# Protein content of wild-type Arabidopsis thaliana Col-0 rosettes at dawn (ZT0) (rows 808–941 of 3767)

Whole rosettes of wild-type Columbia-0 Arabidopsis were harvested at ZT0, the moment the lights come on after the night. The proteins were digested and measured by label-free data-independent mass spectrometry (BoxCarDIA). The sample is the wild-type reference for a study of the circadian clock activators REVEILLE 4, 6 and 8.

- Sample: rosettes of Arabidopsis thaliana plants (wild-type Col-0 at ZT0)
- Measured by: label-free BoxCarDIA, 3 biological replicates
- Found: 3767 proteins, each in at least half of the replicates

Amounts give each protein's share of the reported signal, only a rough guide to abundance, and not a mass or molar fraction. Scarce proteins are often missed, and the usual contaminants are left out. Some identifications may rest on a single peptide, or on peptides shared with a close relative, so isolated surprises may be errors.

{"Rank": 808, "Gene": "AT2G19680", "Protein id": "AT2G19680", "Protein name": "Mitochondrial ATP synthase subunit G protein", "Share (%)": 0.015}
{"Rank": 809, "Gene": "PER42", "Protein id": "Q9SB81", "Protein name": "Peroxidase 42", "Share (%)": 0.015}
{"Rank": 810, "Gene": "CCaP1", "Protein id": "Q9SXE9", "Protein name": "Cytosolic calcium-binding protein 1", "Share (%)": 0.015}
{"Rank": 811, "Gene": "CURT1B", "Protein id": "Q8LCA1", "Protein name": "Protein CURVATURE THYLAKOID 1B, chloroplastic", "Share (%)": 0.015}
{"Rank": 812, "Gene": "PURA", "Protein id": "Q96529", "Protein name": "Adenylosuccinate synthetase, chloroplastic", "Share (%)": 0.015}
{"Rank": 813, "Gene": "CNX1", "Protein id": "P29402", "Protein name": "Calnexin homolog 1", "Share (%)": 0.015}
{"Rank": 814, "Gene": "FAMT", "Protein id": "Q9FYC4", "Protein name": "Farnesoic acid carboxyl-O-methyltransferase", "Share (%)": 0.015}
{"Rank": 815, "Gene": "AOC1", "Protein id": "Q9LS03", "Protein name": "Allene oxide cyclase 1, chloroplastic", "Share (%)": 0.015}
{"Rank": 816, "Gene": "PBP1", "Protein id": "O04314", "Protein name": "PYK10-binding protein 1", "Share (%)": 0.015}
{"Rank": 817, "Gene": "NSP1", "Protein id": "Q9SDM9", "Protein name": "Thiohydroximate-O-sulfate sulfur/sulfate-lyase (nitrile-forming) NSP1", "Share (%)": 0.014}
{"Rank": 818, "Gene": "CYP28", "Protein id": "O65220", "Protein name": "Peptidyl-prolyl cis-trans isomerase CYP28, chloroplastic", "Share (%)": 0.014}
{"Rank": 819, "Gene": "PMM", "Protein id": "O80840", "Protein name": "Phosphomannomutase", "Share (%)": 0.014}
{"Rank": 820, "Gene": "PGI1", "Protein id": "Q8H103", "Protein name": "Glucose-6-phosphate isomerase 1, chloroplastic", "Share (%)": 0.014}
{"Rank": 821, "Gene": "TUBA1", "Protein id": "P11139", "Protein name": "Tubulin alpha-1 chain", "Share (%)": 0.014}
{"Rank": 822, "Gene": "At5g24490", "Protein id": "AT5G24490", "Protein name": "30S ribosomal protein", "Share (%)": 0.014}
{"Rank": 823, "Gene": "At3g58140", "Protein id": "Q94K73", "Protein name": "Phenylalanine--tRNA ligase, chloroplastic/mitochondrial", "Share (%)": 0.014}
{"Rank": 824, "Gene": "At2g21390", "Protein id": "Q9SJT9", "Protein name": "Coatomer subunit alpha-2", "Share (%)": 0.014}
{"Rank": 825, "Gene": "At2g47380/At3g62400", "Protein id": "O22912", "Protein name": "Probable cytochrome c oxidase subunit 5C-1", "Share (%)": 0.014}
{"Rank": 826, "Gene": "VHA-H", "Protein id": "Q9LX65", "Protein name": "V-type proton ATPase subunit H", "Share (%)": 0.014}
{"Rank": 827, "Gene": "RPN11", "Protein id": "Q9LT08", "Protein name": "26S proteasome non-ATPase regulatory subunit 14 homolog", "Share (%)": 0.014}
{"Rank": 828, "Gene": "RAF1.1", "Protein id": "Q9LKR8", "Protein name": "Rubisco accumulation factor 1.1, chloroplastic", "Share (%)": 0.014}
{"Rank": 829, "Gene": "MT-CYB", "Protein id": "P42792", "Protein name": "Cytochrome b", "Share (%)": 0.014}
{"Rank": 830, "Gene": "GSTU5", "Protein id": "P46421", "Protein name": "Glutathione S-transferase U5", "Share (%)": 0.014}
{"Rank": 831, "Gene": "PRXIIB", "Protein id": "Q9XEX2", "Protein name": "Peroxiredoxin-2B", "Share (%)": 0.014}
{"Rank": 832, "Gene": "RPL21", "Protein id": "P51412", "Protein name": "Large ribosomal subunit protein bL21c", "Share (%)": 0.014}
{"Rank": 833, "Gene": "CCT7", "Protein id": "Q9SF16", "Protein name": "T-complex protein 1 subunit eta", "Share (%)": 0.014}
{"Rank": 834, "Gene": "RPT2B/RPT2A", "Protein id": "Q9SL67", "Protein name": "26S proteasome regulatory subunit 4 homolog B", "Share (%)": 0.014}
{"Rank": 835, "Gene": "ASN2", "Protein id": "Q9LV77", "Protein name": "Asparagine synthetase [glutamine-hydrolyzing] 2", "Share (%)": 0.014}
{"Rank": 836, "Gene": "At2g39080", "Protein id": "AT2G39080", "Protein name": "NAD(P)-binding Rossmann-fold superfamily protein", "Share (%)": 0.014}
{"Rank": 837, "Gene": "At4g02580", "Protein id": "O22769", "Protein name": "NADH dehydrogenase [ubiquinone] flavoprotein 2, mitochondrial", "Share (%)": 0.014}
{"Rank": 838, "Gene": "UPP", "Protein id": "Q9M336", "Protein name": "Uracil phosphoribosyltransferase, chloroplastic", "Share (%)": 0.014}
{"Rank": 839, "Gene": "RER3", "Protein id": "Q9C9Z2", "Protein name": "Protein RETICULATA-RELATED 3, chloroplastic", "Share (%)": 0.014}
{"Rank": 840, "Gene": "MSRB2", "Protein id": "Q9C5C8", "Protein name": "Peptide methionine sulfoxide reductase B2, chloroplastic", "Share (%)": 0.014}
{"Rank": 841, "Gene": "At4g37300", "Protein id": "AT4G37300", "Protein name": "maternal effect embryo arrest 59", "Share (%)": 0.014}
{"Rank": 842, "Gene": "DAPF", "Protein id": "Q9LFG2", "Protein name": "Diaminopimelate epimerase, chloroplastic", "Share (%)": 0.014}
{"Rank": 843, "Gene": "At2g33410", "Protein id": "AT2G33410", "Protein name": "RNA-binding (RRM/RBD/RNP motifs) family protein", "Share (%)": 0.014}
{"Rank": 844, "Gene": "LEC", "Protein id": "Q9LJR2", "Protein name": "Lectin-like protein LEC", "Share (%)": 0.014}
{"Rank": 845, "Gene": "KEA1", "Protein id": "Q9ZTZ7", "Protein name": "K(+) efflux antiporter 1, chloroplastic", "Share (%)": 0.014}
{"Rank": 846, "Gene": "PYRE-F", "Protein id": "Q42586", "Protein name": "Uridine 5'-monophosphate synthase", "Share (%)": 0.014}
{"Rank": 847, "Gene": "AT3G11780", "Protein id": "AT3G11780", "Protein name": "MD-2-related lipid recognition domain-containing protein / ML domain-containing protein", "Share (%)": 0.014}
{"Rank": 848, "Gene": "MSD1", "Protein id": "O81235", "Protein name": "Superoxide dismutase [Mn] 1, mitochondrial", "Share (%)": 0.014}
{"Rank": 849, "Gene": "LYSA1", "Protein id": "Q949X7", "Protein name": "Diaminopimelate decarboxylase 1, chloroplastic", "Share (%)": 0.014}
{"Rank": 850, "Gene": "REC1", "Protein id": "F4HS99", "Protein name": "Protein REDUCED CHLOROPLAST COVERAGE 1", "Share (%)": 0.014}
{"Rank": 851, "Gene": "PKP1", "Protein id": "Q9LIK0", "Protein name": "Plastidial pyruvate kinase 1, chloroplastic", "Share (%)": 0.014}
{"Rank": 852, "Gene": "At1g06690", "Protein id": "Q94A68", "Protein name": "Uncharacterized oxidoreductase At1g06690, chloroplastic", "Share (%)": 0.014}
{"Rank": 853, "Gene": "At5g05010", "Protein id": "Q93Y22", "Protein name": "Coatomer subunit delta", "Share (%)": 0.014}
{"Rank": 854, "Gene": "VHA-D", "Protein id": "Q9XGM1", "Protein name": "V-type proton ATPase subunit D", "Share (%)": 0.014}
{"Rank": 855, "Gene": "ASP3", "Protein id": "P46644", "Protein name": "Aspartate aminotransferase 3, chloroplastic", "Share (%)": 0.014}
{"Rank": 856, "Gene": "HISN4", "Protein id": "Q9SZ30", "Protein name": "Imidazole glycerol phosphate synthase hisHF, chloroplastic", "Share (%)": 0.014}
{"Rank": 857, "Gene": "CHLI2", "Protein id": "Q5XF33", "Protein name": "Magnesium-chelatase subunit ChlI-2, chloroplastic", "Share (%)": 0.014}
{"Rank": 858, "Gene": "RAD52-2", "Protein id": "Q9FIJ4", "Protein name": "DNA repair RAD52-like protein 2, chloroplastic", "Share (%)": 0.014}
{"Rank": 859, "Gene": "MFP1", "Protein id": "Q9LW85", "Protein name": "MAR-binding filament-like protein 1", "Share (%)": 0.014}
{"Rank": 860, "Gene": "At2g44640", "Protein id": "AT2G44640", "Protein name": "TRIGALACTOSYLDIACYLGLYCEROL-like protein", "Share (%)": 0.014}
{"Rank": 861, "Gene": "TIL", "Protein id": "Q9FGT8", "Protein name": "Temperature-induced lipocalin-1", "Share (%)": 0.014}
{"Rank": 862, "Gene": "JAL16", "Protein id": "O80735", "Protein name": "Jacalin-related lectin 16", "Share (%)": 0.014}
{"Rank": 863, "Gene": "VHA-B2", "Protein id": "Q9SZN1", "Protein name": "V-type proton ATPase subunit B2", "Share (%)": 0.014}
{"Rank": 864, "Gene": "RPP1A", "Protein id": "Q8LCW9", "Protein name": "Large ribosomal subunit protein P1w", "Share (%)": 0.014}
{"Rank": 865, "Gene": "PBB1", "Protein id": "O23710", "Protein name": "Proteasome subunit beta type-7-A", "Share (%)": 0.014}
{"Rank": 866, "Gene": "BIP2", "Protein id": "Q39043", "Protein name": "Heat shock 70 kDa protein BIP2", "Share (%)": 0.014}
{"Rank": 867, "Gene": "MSR4", "Protein id": "P54150", "Protein name": "Peptide methionine sulfoxide reductase A4, chloroplastic", "Share (%)": 0.014}
{"Rank": 868, "Gene": "KAT1", "Protein id": "Q8LF48", "Protein name": "3-ketoacyl-CoA thiolase 1, peroxisomal", "Share (%)": 0.014}
{"Rank": 869, "Gene": "NTRC", "Protein id": "O22229", "Protein name": "NADPH-dependent thioredoxin reductase 3", "Share (%)": 0.014}
{"Rank": 870, "Gene": "CYP73A5", "Protein id": "P92994", "Protein name": "Trans-cinnamate 4-monooxygenase", "Share (%)": 0.014}
{"Rank": 871, "Gene": "DGR2", "Protein id": "Q94F20", "Protein name": "Protein DUF642 L-GALACTONO-1,4-LACTONE-RESPONSIVE GENE 2", "Share (%)": 0.013}
{"Rank": 872, "Gene": "NAGK", "Protein id": "Q9SCL7", "Protein name": "Acetylglutamate kinase, chloroplastic", "Share (%)": 0.013}
{"Rank": 873, "Gene": "PAP9", "Protein id": "Q9M2P7", "Protein name": "Probable plastid-lipid-associated protein 9, chloroplastic", "Share (%)": 0.013}
{"Rank": 874, "Gene": "FBA6", "Protein id": "Q9SJQ9", "Protein name": "Fructose-bisphosphate aldolase 6, cytosolic", "Share (%)": 0.013}
{"Rank": 875, "Gene": "FBA3", "Protein id": "Q9ZU52", "Protein name": "Fructose-bisphosphate aldolase 3, chloroplastic", "Share (%)": 0.013}
{"Rank": 876, "Gene": "RPL19A", "Protein id": "Q9SRX2", "Protein name": "Large ribosomal subunit protein eL19x", "Share (%)": 0.013}
{"Rank": 877, "Gene": "TOC159", "Protein id": "O81283", "Protein name": "Translocase of chloroplast 159, chloroplastic", "Share (%)": 0.013}
{"Rank": 878, "Gene": "PNSL1", "Protein id": "O80634", "Protein name": "Photosynthetic NDH subunit of lumenal location 1, chloroplastic", "Share (%)": 0.013}
{"Rank": 879, "Gene": "At4g22490", "Protein id": "AT4G22490", "Protein name": "Bifunctional inhibitor/lipid-transfer protein/seed storage 2S albumin superfamily protein", "Share (%)": 0.013}
{"Rank": 880, "Gene": "VDAC2", "Protein id": "Q9FJX3", "Protein name": "Mitochondrial outer membrane protein porin 2", "Share (%)": 0.013}
{"Rank": 881, "Gene": "YchF1", "Protein id": "Q9SA73", "Protein name": "Obg-like ATPase 1", "Share (%)": 0.013}
{"Rank": 882, "Gene": "CLPP6", "Protein id": "Q9SAA2", "Protein name": "ATP-dependent Clp protease proteolytic subunit 6, chloroplastic", "Share (%)": 0.013}
{"Rank": 883, "Gene": "EMB3003", "Protein id": "Q9C8P0", "Protein name": "Dihydrolipoyllysine-residue acetyltransferase component 5 of pyruvate dehydrogenase complex, chloroplastic", "Share (%)": 0.013}
{"Rank": 884, "Gene": "SECA1", "Protein id": "Q9SYI0", "Protein name": "Protein translocase subunit SECA1, chloroplastic", "Share (%)": 0.013}
{"Rank": 885, "Gene": "EXPA8", "Protein id": "O22874", "Protein name": "Expansin-A8", "Share (%)": 0.013}
{"Rank": 886, "Gene": "ALDH5F1", "Protein id": "Q9SAK4", "Protein name": "Succinate-semialdehyde dehydrogenase, mitochondrial", "Share (%)": 0.013}
{"Rank": 887, "Gene": "PGIC", "Protein id": "P34795", "Protein name": "Glucose-6-phosphate isomerase, cytosolic", "Share (%)": 0.013}
{"Rank": 888, "Gene": "RABA4B", "Protein id": "Q9SMQ6", "Protein name": "Ras-related protein RABA4b", "Share (%)": 0.013}
{"Rank": 889, "Gene": "At3g15980", "Protein id": "Q8L828", "Protein name": "Coatomer subunit beta'-3", "Share (%)": 0.013}
{"Rank": 890, "Gene": "AT2G32520", "Protein id": "AT2G32520", "Protein name": "alpha/beta-Hydrolases superfamily protein", "Share (%)": 0.013}
{"Rank": 891, "Gene": "At3g48140", "Protein id": "AT3G48140", "Protein name": "B12D protein", "Share (%)": 0.013}
{"Rank": 892, "Gene": "At5g22580", "Protein id": "Q9FK81", "Protein name": "Stress-response A/B barrel domain-containing protein At5g22580", "Share (%)": 0.013}
{"Rank": 893, "Gene": "GRF7", "Protein id": "Q96300", "Protein name": "14-3-3-like protein GF14 nu", "Share (%)": 0.013}
{"Rank": 894, "Gene": "ENODL19", "Protein id": "Q9STZ8", "Protein name": "Early nodulin-like protein 19", "Share (%)": 0.013}
{"Rank": 895, "Gene": "TS1", "Protein id": "Q9S7B5", "Protein name": "Threonine synthase 1, chloroplastic", "Share (%)": 0.013}
{"Rank": 896, "Gene": "clpP1", "Protein id": "P56772", "Protein name": "Chloroplastic ATP-dependent Clp protease proteolytic subunit 1", "Share (%)": 0.013}
{"Rank": 897, "Gene": "RPS15AD", "Protein id": "Q9LX88", "Protein name": "Small ribosomal subunit protein uS8x", "Share (%)": 0.013}
{"Rank": 898, "Gene": "CSD1", "Protein id": "P24704", "Protein name": "Superoxide dismutase [Cu-Zn] 1", "Share (%)": 0.013}
{"Rank": 899, "Gene": "RPL18C", "Protein id": "Q940B0", "Protein name": "Large ribosomal subunit protein eL18x", "Share (%)": 0.013}
{"Rank": 900, "Gene": "SYT1", "Protein id": "Q9SKR2", "Protein name": "Synaptotagmin-1", "Share (%)": 0.013}
{"Rank": 901, "Gene": "CCT4", "Protein id": "Q9LV21", "Protein name": "T-complex protein 1 subunit delta", "Share (%)": 0.013}
{"Rank": 902, "Gene": "At1g75040", "Protein id": "P28493", "Protein name": "Pathogenesis-related protein 5", "Share (%)": 0.013}
{"Rank": 903, "Gene": "AHB2", "Protein id": "O24521", "Protein name": "Anaerobic nitrite reductase AHB2", "Share (%)": 0.013}
{"Rank": 904, "Gene": "HSP70-9", "Protein id": "Q8GUM2", "Protein name": "Heat shock 70 kDa protein 9, mitochondrial", "Share (%)": 0.013}
{"Rank": 905, "Gene": "RPS20A", "Protein id": "P49200", "Protein name": "Small ribosomal subunit protein uS10z/uS10x", "Share (%)": 0.013}
{"Rank": 906, "Gene": "At5g10160", "Protein id": "AT5G10160", "Protein name": "Thioesterase superfamily protein", "Share (%)": 0.013}
{"Rank": 907, "Gene": "HP30-1", "Protein id": "Q9SCK3", "Protein name": "Chloroplastic import inner membrane translocase subunit HP30-1", "Share (%)": 0.013}
{"Rank": 908, "Gene": "AT2G30200.1", "Protein id": "AT2G30200.1", "Protein name": "EMBRYO DEFECTIVE 3147", "Share (%)": 0.013}
{"Rank": 909, "Gene": "UBA1", "Protein id": "P93028", "Protein name": "Ubiquitin-activating enzyme E1 1", "Share (%)": 0.013}
{"Rank": 910, "Gene": "DEGP2", "Protein id": "O82261", "Protein name": "Protease Do-like 2, chloroplastic", "Share (%)": 0.013}
{"Rank": 911, "Gene": "TIC62", "Protein id": "Q8H0U5", "Protein name": "Protein TIC 62, chloroplastic", "Share (%)": 0.013}
{"Rank": 912, "Gene": "AIP1-2", "Protein id": "Q9LV35", "Protein name": "Actin-interacting protein 1-2", "Share (%)": 0.013}
{"Rank": 913, "Gene": "IGPS", "Protein id": "P49572", "Protein name": "Indole-3-glycerol phosphate synthase, chloroplastic", "Share (%)": 0.013}
{"Rank": 914, "Gene": "DHAR2", "Protein id": "Q9FRL8", "Protein name": "Glutathione S-transferase DHAR2", "Share (%)": 0.013}
{"Rank": 915, "Gene": "At3g11710", "Protein id": "Q9ZPI1", "Protein name": "Lysine--tRNA ligase, cytoplasmic", "Share (%)": 0.013}
{"Rank": 916, "Gene": "PAE7", "Protein id": "Q940J8", "Protein name": "Pectin acetylesterase 7", "Share (%)": 0.013}
{"Rank": 917, "Gene": "IBI1", "Protein id": "Q9M084", "Protein name": "Aspartate--tRNA ligase 2, cytoplasmic", "Share (%)": 0.013}
{"Rank": 918, "Gene": "MDAR2", "Protein id": "Q93WJ8", "Protein name": "Monodehydroascorbate reductase 2", "Share (%)": 0.013}
{"Rank": 919, "Gene": "AT5G37360.1", "Protein id": "AT5G37360.1", "Protein name": "LOW protein", "Share (%)": 0.013}
{"Rank": 920, "Gene": "SYNC1", "Protein id": "Q9SW96", "Protein name": "Asparagine--tRNA ligase, cytoplasmic 1", "Share (%)": 0.013}
{"Rank": 921, "Gene": "AT5G20950", "Protein id": "AT5G20950", "Protein name": "Glycosyl hydrolase family protein", "Share (%)": 0.013}
{"Rank": 922, "Gene": "RGP2", "Protein id": "Q9LFW1", "Protein name": "UDP-arabinopyranose mutase 2", "Share (%)": 0.013}
{"Rank": 923, "Gene": "RPT6A", "Protein id": "Q9C5U3", "Protein name": "26S proteasome regulatory subunit 8 homolog A", "Share (%)": 0.013}
{"Rank": 924, "Gene": "DHQS", "Protein id": "Q8VYV7", "Protein name": "3-dehydroquinate synthase, chloroplastic", "Share (%)": 0.013}
{"Rank": 925, "Gene": "AT4G16450.1", "Protein id": "AT4G16450.1", "Protein name": "NADH-ubiquinone oxidoreductase", "Share (%)": 0.013}
{"Rank": 926, "Gene": "ASNAP2", "Protein id": "Q9SPE6", "Protein name": "Alpha-soluble NSF attachment protein 2", "Share (%)": 0.013}
{"Rank": 927, "Gene": "CKI1", "Protein id": "O22267", "Protein name": "Histidine kinase CKI1", "Share (%)": 0.013}
{"Rank": 928, "Gene": "PNSL3", "Protein id": "Q9SGH4", "Protein name": "Photosynthetic NDH subunit of lumenal location 3, chloroplastic", "Share (%)": 0.013}
{"Rank": 929, "Gene": "BG2", "Protein id": "P33157", "Protein name": "Glucan endo-1,3-beta-glucosidase, acidic isoform", "Share (%)": 0.013}
{"Rank": 930, "Gene": "RPT5A", "Protein id": "Q9SEI2", "Protein name": "26S proteasome regulatory subunit 6A homolog A", "Share (%)": 0.013}
{"Rank": 931, "Gene": "GGH2", "Protein id": "O65355", "Protein name": "Gamma-glutamyl hydrolase 2", "Share (%)": 0.012}
{"Rank": 932, "Gene": "PPC3-1.2", "Protein id": "Q9SIU8", "Protein name": "Probable protein phosphatase 2C 20", "Share (%)": 0.012}
{"Rank": 933, "Gene": "NAD7", "Protein id": "P93306", "Protein name": "NADH dehydrogenase [ubiquinone] iron-sulfur protein 2", "Share (%)": 0.012}
{"Rank": 934, "Gene": "DJ1B", "Protein id": "Q9MAH3", "Protein name": "Protein DJ-1 homolog B", "Share (%)": 0.012}
{"Rank": 935, "Gene": "PAA2", "Protein id": "O81147", "Protein name": "Proteasome subunit alpha type-6-B", "Share (%)": 0.012}
{"Rank": 936, "Gene": "FQR1", "Protein id": "Q9LSQ5", "Protein name": "NAD(P)H dehydrogenase (quinone) FQR1", "Share (%)": 0.012}
{"Rank": 937, "Gene": "FUM2", "Protein id": "Q9FI53", "Protein name": "Fumarate hydratase 2", "Share (%)": 0.012}
{"Rank": 938, "Gene": "AT4G21445.1", "Protein id": "AT4G21445.1", "Protein name": "receptor-interacting protein", "Share (%)": 0.012}
{"Rank": 939, "Gene": "CP12-2", "Protein id": "Q9LZP9", "Protein name": "Calvin cycle protein CP12-2, chloroplastic", "Share (%)": 0.012}
{"Rank": 940, "Gene": "CAD9", "Protein id": "P42734", "Protein name": "Probable cinnamyl alcohol dehydrogenase 9", "Share (%)": 0.012}
{"Rank": 941, "Gene": "CYP19-4", "Protein id": "Q8LDP4", "Protein name": "Peptidyl-prolyl cis-trans isomerase CYP19-4", "Share (%)": 0.012}